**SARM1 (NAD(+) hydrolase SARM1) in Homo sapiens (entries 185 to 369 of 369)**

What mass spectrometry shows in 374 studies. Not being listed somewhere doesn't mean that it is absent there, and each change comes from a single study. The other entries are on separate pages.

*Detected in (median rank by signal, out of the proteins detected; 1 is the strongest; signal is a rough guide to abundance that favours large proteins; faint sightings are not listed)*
* JHOC-5 cells: no. 3500 of 5100 (1 study)
* CD34+ hematopoietic stem/progenitor cells: no. 4100 of 7000 (1 study)
* bone marrow mesenchymal stromal cells: no. 3700 of 5800 (1 study)
* anterior lens capsule: no. 3600 of 5500 (1 study)
* skin: no. 3600 of 5400 (1 study)
* QBI-293 cells: no. 4100 of 7000 (1 study)
* T-ALL cells: no. 4300 of 7500 (1 study)
* HMy2.C1R cells: no. 4400 of 7700 (1 study)
* LP-1 cells: no. 4500 of 8100 (1 study)
* sperm: no. 4200 of 6800 (2 studies, 2400 to 5900)
* HT-1080 cells: no. 4700 of 8500 (2 studies, 4400 to 5000)
* Jurkat cells: no. 4600 of 8300 (2 studies)
* melanoma: no. 4400 of 7300 (1 study)
* thoracic aorta: no. 4300 of 6800 (1 study)
* tumor pericytes: no. 3900 of 5600 (1 study)
* HFFF-TERT fibroblasts (Homo sapiens with Human betaherpesvirus 5): no. 4100 of 6200 (1 study)
* HAP1 cells: no. 4900 of 8600 (3 studies, 4600 to 5200)
* synovial membrane: no. 4500 of 7000 (1 study)
* breast: no. 4600 of 7300 (1 study)
* choroid plexus organoids: no. 4300 of 6300 (1 study)
* pancreatic tumor: no. 4900 of 8200 (2 studies, 4700 to 5200)
* A549 cells: no. 4900 of 7700 (10 studies, middle half 4200 to 5200)
* iPSC-derived endothelial cells: no. 4700 of 6700 (1 study)
* PANC-1 cells: no. 5400 of 8500 (2 studies, 5200 to 5600)
* ovarian tumor: no. 5100 of 7300 (1 study)
* HCT116 cells: no. 5800 of 9000 (1 study)
* induced pluripotent stem cells: no. 5500 of 8000 (4 studies, 5000 to 5500)
* LPS141 cells: no. 5600 of 8200 (1 study)
* SW1463 cells: no. 5800 of 8600 (1 study)
* A549 cells (Homo sapiens with Influenza A virus): no. 5800 of 8800 (2 studies, 5500 to 6200)
* colorectal tumor: no. 6400 of 10000 (1 study)
* MDA-MB-468 cells: no. 6700 of 11000 (1 study)
* Huh7 cells: no. 7000 of 11000 (1 study)
* prostate cancer cells: no. 6700 of 9600 (1 study)

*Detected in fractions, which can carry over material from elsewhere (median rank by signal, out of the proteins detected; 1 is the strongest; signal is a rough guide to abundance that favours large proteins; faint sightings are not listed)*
* SH-SY5Y cells, mitochondria: no. 200 of 3000 (1 study)
* iPSC-derived cortical neurons, insoluble fraction: no. 320 of 3200 (1 study)
* fetal cortex cerebroids, insoluble extracellular matrix fraction: no. 490 of 2500 (1 study)
* neuroblastoma xenograft, plasma membrane: no. 850 of 4400 (1 study)
* HEK293 cells, mitochondria: no. 710 of 2700 (4 studies, 490 to 1700)
* SHEP21N cells, membranes: no. 920 of 3200 (1 study)
* fibroblasts, cytosol: no. 1400 of 6100 (1 study)
* fibroblasts, cytosol (Homo sapiens with Murine respirovirus): no. 1400 of 5900 (1 study)
* SK-N-BE(2)-C cells, plasma membrane: no. 1400 of 4900 (1 study)
* glioblastoma cells, mitochondria-associated membranes: no. 2000 of 7500 (1 study)
* fibroblasts, organelles (Homo sapiens with Murine respirovirus): no. 1900 of 6700 (1 study)
* fibroblasts, organelles: no. 1900 of 6700 (1 study)

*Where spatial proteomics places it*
* mitochondrion: HEK293 cells
* cytosol: iNeurons

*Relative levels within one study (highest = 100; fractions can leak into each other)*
* pleura cancer cell lines 100, soft tissue cancer cell lines 91, central nervous system cancer cell lines 78, skin cancer cell lines 63, down to prostate cancer cell lines 11
* MDA-MB-157 cells 100, CAL-51 cells 68, SUM149PT cells 68, HCC1143 cells 32, down to MCF7 cells 17
* BT-549 cells 100, HCC1599 cells 31, HCC1937 cells 19, HCC2157 cells 18, down to MDA-MB-231 cells 16
* A375 cells 100, SK-MEL-3 cells 99, G-361 cells 84, RPMI-7951 cells 51, down to SH-4 cells 25
* NALM-16 cells 100, MOLT-13 cells 80, MHH-CALL-2 cells 80, MOLT-14 cells 72, down to MHH-CALL-3 cells 8
* skull 100, pelvis 45, vertebra 40
* RPE1 cells 100, HEK293T cells 72, U2OS cells 7, HCT116 cells 4
* PLC/PRF/5 cells 100, SNU-182 cells 56, HuH-6 cells 25, HLE cells 4, down to HepG2 cells 1
* BLM cells 100, SK-MEL-147 cells 70, SK-MEL-2 cells 43, Jurkat cells 26, down to NCI-H2030 cells 14
* MIA PaCa-2 cells 100, PANC-1 cells 11
* GAMG cells 100, RKO cells 86, HEK293 cells 51, U2OS cells 12, down to K562 cells 1
* PLC/PRF/5 cells 100, SNU-182 cells 56, Huh-6 cells 25, HLE cells 4, down to HepG2 cells 1

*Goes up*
* human 22Rv1 prostate cancer cells vs human RWPE-1 benign prostate epithelial cells | 22Rv1 prostate cancer cells vs benign RWPE-1 cells, both in MEM | quantified only in 22Rv1 (n=3)
* human A549 lung adenocarcinoma cells | bleomycin (60 ug/mL, 72 h) vs DMSO control | 1.7x (n=5)
* brain microvessels isolated from post-mortem human cortex | development group (neonates and infants) vs children and adults | 4x (n=10)
* human cerebral organoids derived from stem cells | day 25 vs day 0 of differentiation | 1.4x (n=4)
* human cerebral organoids derived from stem cells | day 43 vs day 0 of differentiation | 1.8x (n=4)
* human cerebral organoids derived from stem cells | day 70 vs day 0 of differentiation | 2x (n=4)
* human cerebral organoids derived from stem cells | day 120 vs day 0 of differentiation | 2x (n=4)
* cortical neurons differentiated from human induced pluripotent stem cells vs neural progenitor cells differentiated from human induced pluripotent stem cells | neurons vs neural progenitor cells | 2.5x (n=6)
* 10-week cortical organoids differentiated from human induced pluripotent stem cells vs human induced pluripotent stem cells (UCLiOO017-A-1 line) | cortical organoids (IDMA medium) vs undifferentiated iPSCs | 25x (n=3)
* 10-week cortical organoids differentiated from human induced pluripotent stem cells vs human induced pluripotent stem cells (UCLiOO017-A-1 line) | cortical organoids (BrainPhys medium) vs undifferentiated iPSCs | 39x (n=3)
* human cultured cells | cysteine vs untreated | 2x (n=3)
* human Daoy medulloblastoma cells | LIN28B siRNA vs non-targeting control siRNA | 2x (n=3)
* human neural stem cells differentiated in culture for 14 days vs human neural stem cells in culture | 14 days of differentiation (PBS) vs undifferentiated | 1.6x (n=3)
* human neocortex-derived neuroepithelial stem cell cultures | 30 days of differentiation vs undifferentiated stem cells | 2.5x (n=3)
* human neocortex-derived neuroepithelial stem cell cultures | 60 days of differentiation vs undifferentiated stem cells | 2.2x (n=3)
* human neocortex-derived neuroepithelial stem cell cultures | 90 days of differentiation vs undifferentiated stem cells | 2.3x (n=3)
* human neocortex-derived neuroepithelial stem cell cultures | 120 days of differentiation vs undifferentiated stem cells | 1.6x (n=2)
* embryoid bodies differentiated from human hi12 iPSCs vs human hi12 induced pluripotent stem cells | embryoid bodies vs iPSCs | 1.7x (n=3)
* human EW-3 Ewing sarcoma cells with doxycycline-inducible EWSR1-ERG shRNA | doxycycline-induced EWSR1-ERG knockdown vs untreated | 1.9x (n=3)
* human EW-7 Ewing sarcoma cells with doxycycline-inducible EWSR1-FLI1 shRNA | doxycycline-induced EWSR1-FLI1 knockdown vs untreated | 1.9x (n=3)
* human HEK cells with inducible His-tagged SPG7 | doxycycline-induced SPG7 E409Q vs uninduced (DMSO) | 1.9x (n=5)
* induced hepatocytes differentiated from human iPSCs in culture vs human induced pluripotent stem cells | induced hepatocytes vs iPSCs, both control | 2.3x (n=5)
* human hiPSC-derived Ngn2-induced neurons vs human hiPSCs | Ngn2-induced neurons (18 days) vs hiPSCs | 31x (n=2)
* H9 human embryonic stem cells differentiating into induced neurons by NGN2 induction | day 4 vs day 0 of neuronal differentiation | 2x (n=2)
* H9 human embryonic stem cells differentiating into induced neurons by NGN2 induction | day 6 vs day 0 of neuronal differentiation | 3.9x (n=2)
* H9 human embryonic stem cells differentiating into induced neurons by NGN2 induction | day 8 vs day 0 of neuronal differentiation | 6.5x (n=2)
* H9 human embryonic stem cells differentiating into induced neurons by NGN2 induction | day 10 vs day 0 of neuronal differentiation | 8.4x (n=2); this study has 2 more such comparisons
* human iPSC-derived NGN2-induced glial-free excitatory neurons (igNeurons) differentiated from iPSCs | 9 days of differentiation vs undifferentiated iPSCs | 5.5x (n=3)
* human iPSC-derived NGN2-induced glial-free excitatory neurons (igNeurons) differentiated from iPSCs | day 40 neurons vs undifferentiated iPSCs | 5.2x (n=3)
* human iPSC-derived endothelial cells vs human induced pluripotent stem cells | iPSC-derived endothelial cells (day 21) vs undifferentiated iPSCs | 2.4x (n=3)
* human induced pluripotent stem cells differentiated into keratinocytes in culture | passage 0 vs day 17 of differentiation | quantified only in Passage 0 (n=5)
* human KOLF2.1J iPSCs differentiated into neurons in culture | day 3 of neuronal differentiation vs undifferentiated iPSCs | 7.1x (n=5)
* human KOLF2.1J iPSCs differentiated into neurons in culture | day 7 of neuronal differentiation vs undifferentiated iPSCs | 23x (n=5)
* human KOLF2.1J iPSCs differentiated into neurons in culture | day 10 of neuronal differentiation vs undifferentiated iPSCs | 25x (n=5)
* human KOLF2.1J iPSCs differentiated into neurons in culture | day 14 of neuronal differentiation vs undifferentiated iPSCs | 27x (n=5); this study has 2 more such comparisons
* human NGN3-inducible iPSC-derived neurons (NGN3m line) differentiated in culture | day 5 vs day 0 of doxycycline-induced NGN3 differentiation | quantified only in Day 5 (n=3)
* human NGN3-inducible iPSC-derived neurons (NGN3m line) differentiated in culture | day 5 vs day 3 of doxycycline-induced NGN3 differentiation | 7.1x (n=3)
* human Ff-I01 iPSCs differentiated into hepatocyte-like cells in 2D culture | day 11 of differentiation vs day 0 iPSCs | 2.6x (n=3)
* human Ff-I01 iPSCs differentiated into hepatocyte-like cells in 2D culture | day 13 of differentiation vs day 0 iPSCs | 6.6x (n=3)
* human Ff-I01 iPSCs differentiated into hepatocyte-like cells in 2D culture | day 17 of differentiation vs day 0 iPSCs | 5.4x (n=2)
* human Ff-I01 iPSCs differentiated into hepatocyte-like cells in 2D culture | day 21 of differentiation vs day 0 iPSCs | 4.9x (n=3)
* immortalized human KM155C25 skeletal muscle satellite cells | differentiation day 3 (72 h) vs proliferating myoblasts (day -1) | 1.3x (n=3)
* immortalized human KM155C25 skeletal muscle satellite cells | differentiation day 4 (96 h) vs proliferating myoblasts (day -1) | 1.3x (n=3)
* human LUHMES cells differentiated towards neurons in culture | day 15 of differentiation vs day 0, wild type | 3.7x (n=3)
* early-stage non-small cell lung cancer tumours | large cell neuroendocrine carcinoma vs adenocarcinoma | 1.6x (n=10)
* human iPSC-derived patterned motor neurons | differentiation time point 10 vs time point 1 | 5.4x (n=2)
* 3D neural stem cell spheroids derived from human SBAD2 iPSCs by neural induction vs human SBAD2 induced pluripotent stem cells | day 21 neural stem cells vs day 0 iPSCs | quantified only in D21 control (n=5)
* human OCI-Ly18 diffuse large B cell lymphoma cells | DOT1L inhibitor plus EZH2 inhibitor vs DMSO | 2.1x (n=4)
* human pancreatic ductal adenocarcinoma cells | sotorasib (5 days) vs DMSO | 1.7x (n=3)
* human POE Ewing sarcoma cells with doxycycline-inducible EWSR1-FLI1 shRNA | doxycycline-induced EWSR1-FLI1 knockdown vs untreated | 1.7x (n=3)
* human RD embryonal rhabdomyosarcoma cells | STAU1 knockdown vs control | 1.9x (n=3)
* human ReNcell neural stem cells differentiated into neurons | day 8 vs day 0 of neuronal induction, 2D culture | 1.5x (n=2)
* human ReNcell neural stem cells differentiated into neurons | day 18 vs day 0 of neuronal induction, 2D culture | 1.8x (n=2)
* human ReNcell neural stem cells differentiated into neurons | day 8 vs day 0 of neuronal induction, 3D culture | 1.5x (n=2)
* human ReNcell neural stem cells differentiated into neurons | day 18 vs day 0 of neuronal induction, 3D culture | 1.9x (n=2)
* in vitro differentiated human SGBS adipocytes | 10 µM TBBPA vs DMSO (8 days) | 2.3x (n=4)
* in vitro differentiated human SGBS adipocytes | 10 µM TCBPA vs DMSO (8 days) | 1.8x (n=4)
* human SH-SY5Y neuroblastoma cells | differentiated vs undifferentiated, wild type | 1.6x (n=3)
* human pluripotent stem cells differentiating into cerebral organoids | 4 days vs 0 min of differentiation | 1.8x (n=4)
* human pluripotent stem cells differentiating into cerebral organoids | 8 days vs 0 min of differentiation | 3.2x (n=4)
* human SUM159 breast cancer cells | MZ1-resistant vs parental | 1.9x (n=4)

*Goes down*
* human 22Rv1 prostate cancer cells | long-term zinc treatment vs untreated | 2.1x (n=3)
* human ASC/TERT1 adipose-derived mesenchymal stem cells carrying an empty vector | osteogenic induction for 14 days vs growth medium (day 0), mock control cells | 1.7x (n=3)
* primary B cells isolated from human peripheral blood and cultured | EBV infection (4 days) vs uninfected | 1.4x (n=3)
* primary B cells isolated from human peripheral blood and cultured | EBV infection (7 days) vs uninfected | 1.6x (n=3)
* primary B cells isolated from human peripheral blood and cultured | EBV infection (14 days) vs uninfected | 1.5x (n=3)
* surgically resected breast tissue from patients with triple-negative breast cancer | triple-negative breast tumor vs matched adjacent non-tumor tissue | 1.7x (n=9)
* laser-microdissected epithelial cells from human fallopian tube lesions and high-grade serous carcinoma | STIL vs FOXJ1-negative epithelium | 1.5x (n=8)
* frontal cortex tissue homogenates from human donors | cerebral amyloid angiopathy vs non-demented controls (Braak 0-3) | 2x (n=5)
* human HEK293 cells | COX6B1 knockout vs wild type | quantified only in Wild type (n=3)
* human HEK293T cells | chronic heat stress 39 °C for 4 days vs 37 °C, wild type | 2.1x (n=3)
* human HEK293T cells | chronic heat stress 39 °C for 4 days vs 37 °C, Hsp90β knockout | 1.6x (n=3)
* CD34-positive hematopoietic stem cells from mobilized peripheral blood of healthy donors, expanded in vitro | 14 days on 2D polystyrene vs day 0 | 2.8x (n=4)
* CD34-positive hematopoietic stem cells from mobilized peripheral blood of healthy donors, expanded in vitro | 14 days on 3D PDMS scaffolds vs day 0 | 2.3x (n=4)
* immature hepatocytes (day 16 of differentiation) derived from human embryonic stem cells | HNF4A DNA-binding domain deletion vs wild type, at day 16 | quantified only in Day 16 WT (n=4)
* human HFF-1 foreskin fibroblasts | HCMV infection (48 h) vs mock, in ZAP knockout cells | 1.7x (n=4)
* human induced pluripotent stem cells 201B7 vs human dermal fibroblasts HDF1388 in culture | iPSC 201B7 vs parental dermal fibroblasts | 5.8x (n=3)
* human induced pluripotent stem cells differentiated into keratinocytes in culture | day 17 of differentiation vs day 0 | quantified only in Day 0 (n=5)
* human Ff-I01 iPSCs differentiated into hepatocyte-like cells in 2D culture | day 4 of differentiation vs day 0 iPSCs | 1.8x (n=2)
* human Ff-I01 iPSCs differentiated into hepatocyte-like cells in 2D culture | day 7 of differentiation vs day 0 iPSCs | 2.1x (n=3)
* membrane proteins from human lung adenocarcinoma cell lines | CL1-5 cell line vs CL1-0 cell line | quantified only in CL1-0 (n=3)
* human MIA PaCa-2 pancreatic cancer cells | hydroxychloroquine vs water control | 2.2x (n=3)
* pancreatic cells differentiated in vitro from human embryonic stem cell line HUES8 | day 59 duct-like organoids vs day 13 pancreatic progenitors | 1.5x (n=3)
* human induced pluripotent stem cell-derived retinal pigment epithelium monolayers | 48 h after enzymatic dissociation vs undissociated monolayer | 1.4x (n=3)
* patient-derived SU-DIPGXIII diffuse midline glioma cells | FB23-2 (8 µM, 24 h) vs DMSO | quantified only in DMSO control (n=3)
* human U251 glioblastoma cells under continuous temozolomide treatment | temozolomide for 6 days vs untreated | 2.3x (n=5)
* human U251 glioblastoma cells under continuous temozolomide treatment | temozolomide for 10 days vs untreated | 1.6x (n=5)
* tissue-engineered human veins | reconditioning with whole blood vs decellularized | 1.5x (n=15)
* human WERI-RB1 retinoblastoma cells | etoposide-resistant WERI-ETOR vs parental WERI-RB1 | 1.7x (n=5)

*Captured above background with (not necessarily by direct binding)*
* GFP pull-downs from human cultured epithelial cells | TXNDC15-GFP pull-down vs control IP | 6x (n=2)
* GFP-Trap pull-downs from human HEK-293 T-REx Flp-In cells | GFP-METTL9 pull-down vs GFP alone | quantified only in GFP-METTL9 (n=3)
* anti-FLAG pull-downs from human Flp-In T-REx HEK293 cells inducibly expressing V5-FLAG-tagged GCase or empty vector | wild-type GCase pull-down vs empty vector control | 5.6x (n=2)
* anti-FLAG pull-downs from human Flp-In T-REx HEK293 cells inducibly expressing V5-FLAG-tagged GCase or empty vector | E326K GCase pull-down vs empty vector control | 5.4x (n=2)
* anti-FLAG pull-downs from human Flp-In T-REx HEK293 cells inducibly expressing V5-FLAG-tagged GCase or empty vector | L444P GCase pull-down vs empty vector control | 3.3x (n=2)
* GFP-Trap pull-downs from human HEK293 Flp-In T-REx cells | ATP5MG-tFT pull-down vs pull-down from cells without fusion protein | 8x (n=4)
* APEX2 proximity-labelling streptavidin pull-downs from human HEK293 Flp-In T-REx cells | APEX2-ULK1 vs APEX2 alone, both with non-targeting siRNA | 6.1x (n=3)
* APEX2 proximity-labelling streptavidin pull-downs from human HEK293 Flp-In T-REx cells | APEX2-ULK1 vs APEX2 alone, both with FIP200 siRNA | 3.1x (n=3)
* anti-GFP pull-downs from human HEK293 cells | GFP-NRBP1 pull-down vs wild-type cells (no GFP), untreated | quantified only in GFP-NRBP1 untreated (n=5, technical repeats)
* anti-FLAG pull-downs from mitochondria of human HEK293T cells | TOMM22-FLAG pull-down vs empty vector control | quantified only in TOMM22-FLAG (n=3)
* anti-FLAG pull-downs from mitochondria of human HEK293T cells | TOMM22-FLAG pull-down vs empty vector pull-down | 14x (n=4)
* anti-FLAG pull-downs from mitochondria of human HEK293T cells | TOMM22-FLAG pull-down vs empty vector pull-down, both after tBu-PhoX crosslinking | 54x (n=5)
* APEX2 proximity-labelling streptavidin pull-downs from human U2OS Flp-In T-REx cells expressing mitochondria-anchored FRB-FIS1 | APEX2-ULK1 wild type vs APEX2 alone, both tethered to mitochondria | 4.3x (n=3)
* APEX2 proximity-labelling streptavidin pull-downs from human U2OS Flp-In T-REx cells expressing mitochondria-anchored FRB-FIS1 | APEX2-ULK1-K46I vs APEX2 alone, both tethered to mitochondria | 4.3x (n=3)

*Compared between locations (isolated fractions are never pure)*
* archival FFPE triple-negative breast cancer tissue, laser-microdissected cellular neighborhoods | immune-enriched vs tumor-enriched cellular neighborhood | 3.6x lower (n=4)
* Homo sapiens CD4+ T cells | nucleus vs cytosol, resting cells | 3.3x lower (n=3)
* Homo sapiens CD4+ T cells | membrane/organelle fraction vs cytosol, resting cells | 2.7x lower (n=3)
* Homo sapiens | hepatic stellate cells vs hepatocytes | quantified only in Stellate cells (n=3)
* human neural stem cells | nucleus vs whole cell input | 1.6x lower (n=4)
* human neural stem cells | nucleus vs cytosol | 1.9x lower (n=4)
* Homo sapiens | islets vs exocrine tissue, non-pregnant | 3.8x higher (n=6)
* Homo sapiens | skull vs pelvis | 2.2x higher (n=15)
* Homo sapiens | skull vs vertebra | 2.1x higher (n=15)

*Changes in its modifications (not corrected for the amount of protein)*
* S54 phosphorylation (Q6SZW1): human BE(2)-C MYCN-amplified neuroblastoma cells | vincristine vs untreated | 4.4x higher (n=3)
* S54 phosphorylation (Q6SZW1): human cardiac myocytes (HCM) in culture | 10% serum (10 min) vs untreated | 2.3x lower (n=4)
* S54 phosphorylation (Q6SZW1): human retinal pigment epithelial cells | USP7 inhibitor (4 h) vs untreated | 1.6x higher (n=2)
* S54 phosphorylation (Q6SZW1): human RPE-1 retinal pigment epithelial cells | DYRK1A(WT)-SFB overexpression vs parental | 1.4x higher (n=4)
* S54 phosphorylation (Q6SZW1): human RPE-1 retinal pigment epithelial cells | kinase-dead DYRK1A(K188R)-SFB vs wild-type DYRK1A-SFB overexpression | 1.7x lower (n=4)
* S54 phosphorylation (Q6SZW1): human pluripotent stem cells differentiating into cerebral organoids | 4 days vs 0 min of differentiation | 1.7x higher (n=4)
* S54 phosphorylation (Q6SZW1): human pluripotent stem cells differentiating into cerebral organoids | 8 days vs 0 min of differentiation | 4.8x higher (n=4)
* S548 phosphorylation (Q6SZW1): human ML-1 cells | 10% serum (10 min) vs untreated | 2.4x lower (n=4)
* S548 phosphorylation (Q6SZW1): human SH-SY5Y neuroblastoma cells, serum-starved for 4 h | IGF-1 (10 nM, 15 min) vs unstimulated | 2.1x higher (n=6)
* S548 phosphorylation (Q6SZW1): human SH-SY5Y neuroblastoma cells, serum-starved for 4 h | 1Ins analog (10 nM, 15 min) vs unstimulated | 2.1x higher (n=6)
* S572 phosphorylation (Q6SZW1): human pancreatic ductal adenocarcinoma cells | copanlisib plus subasumstat (24 h) vs vehicle control (24 h) | 1.7x higher (n=3)
* S572 phosphorylation (Q6SZW1): human retinal pigment epithelial cells | USP7 inhibitor (2 h) vs untreated | 2.2x higher (n=3)
* S572 phosphorylation (Q6SZW1): human retinal pigment epithelial cells | USP7 inhibitor (4 h) vs untreated | 3.2x higher (n=2)